## Macaca fascicularis Profilin-2 (PFN2) [Q4R4P8]

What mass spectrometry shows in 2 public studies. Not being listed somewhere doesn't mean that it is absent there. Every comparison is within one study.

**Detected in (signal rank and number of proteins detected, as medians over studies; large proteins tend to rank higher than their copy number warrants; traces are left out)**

spinal cord [rank 220 of 5200 (1 study)]
cerebral cortex [rank 410 of 5300 (1 study)]

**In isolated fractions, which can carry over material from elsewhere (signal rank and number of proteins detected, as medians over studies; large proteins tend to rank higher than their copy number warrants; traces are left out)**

cerebral cortex, synaptosomes [rank 820 of 7900 (1 study)]